**Phosphotransferase RcsD (rcsD), Escherichia coli**

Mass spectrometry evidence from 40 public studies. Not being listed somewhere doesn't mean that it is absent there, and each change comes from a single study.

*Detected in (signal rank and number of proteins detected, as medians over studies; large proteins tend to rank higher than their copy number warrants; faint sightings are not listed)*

- cultured cells (Escherichia coli with Escherichia virus T7) [no. 800 of 2700 (1 study)]
- biofilm [no. 980 of 2400 (1 study)]
- cultured cells [no. 990 of 2000 (31 studies, middle half 700 to 1200)]
- cultured cells (Escherichia coli with Escherichia phage hildybeyeler) [no. 1400 of 2400 (1 study)]

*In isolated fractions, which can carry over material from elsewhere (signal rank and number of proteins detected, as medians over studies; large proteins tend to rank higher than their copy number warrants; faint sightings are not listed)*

- cultured cells, membrane vesicles, gradient fraction 4 [no. 100 of 2000 (1 study)]
- cultured cells, membrane vesicles, gradient fraction 5 [no. 110 of 2000 (1 study)]
- cultured cells, membrane vesicles, gradient fraction 3 [no. 120 of 1600 (1 study)]
- cultured cells, membrane vesicles, gradient fraction 6 [no. 140 of 2000 (1 study)]
- cultured cells, membrane vesicles, gradient fraction 7 [no. 170 of 2000 (1 study)]
- cultured cells, membrane vesicles, gradient fraction 11 [no. 200 of 1900 (1 study)]
- cultured cells, membranes [no. 220 of 1600 (2 studies, 170 to 260)]
- cultured cells, membrane vesicles, gradient fraction 8 [no. 260 of 2000 (1 study)]
- cultured cells, protein aggregates [no. 300 of 2400 (1 study)]
- cultured cells, insoluble fraction [no. 620 of 2100 (1 study)]

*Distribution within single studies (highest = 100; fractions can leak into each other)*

- fractions of cultured cells: membrane vesicles, gradient fraction 4 100, membrane vesicles, gradient fraction 5 85, membrane vesicles, gradient fraction 3 85, membrane vesicles, gradient fraction 6 69, down to membrane vesicles 40
- fractions of cultured cells: Tris/SDS-soluble fraction 100, Tris/Triton X-100-soluble fraction 59

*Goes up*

- 90 min outgrowth vs stationary phase (0 min) — Escherichia coli K-12 cells growing in LB — 3.1-fold (n=2)
- lon E240K suppressor vs rnpA49 parent, both at 40 C — Escherichia coli K-12 MG1655 cultures — 1.3-fold (n=2)
- 5x rnpA49 amplification vs rnpA49 parent, both at 40 C — Escherichia coli K-12 MG1655 cultures — 1.4-fold (n=2)
- 2,2'-dipyridyl (iron chelation) vs no chelator, in tusA deletion — Escherichia coli BW25113 cells grown anaerobically in LB with nitrate — 3.3-fold (n=3)

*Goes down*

- exponential phase vs lag phase — OOPS interphase (protein-RNA adducts) from UV-cross-linked Escherichia coli K-12 DH5α cells grown in M9LB medium — 1.3-fold (n=3)
- evolved K4Me1 vs K4e parental strain, during mevalonate production — engineered formatotrophic Escherichia coli K4 strains carrying the mevalonate pathway plasmid — 1.9-fold (n=4)
- evolved K4Me2 vs K4e parental strain, during mevalonate production — engineered formatotrophic Escherichia coli K4 strains carrying the mevalonate pathway plasmid — 4.1-fold (n=4)

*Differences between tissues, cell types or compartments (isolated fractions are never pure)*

- Tris/Triton X-100-soluble fraction vs Tris-soluble fraction — Escherichia coli K-12 MG1655 cells grown in LB to early stationary phase — quantified only in Triton-soluble (n=3)
- Tris/SDS-soluble fraction vs Tris-soluble fraction — Escherichia coli K-12 MG1655 cells grown in LB to early stationary phase — quantified only in SDS-soluble (n=3)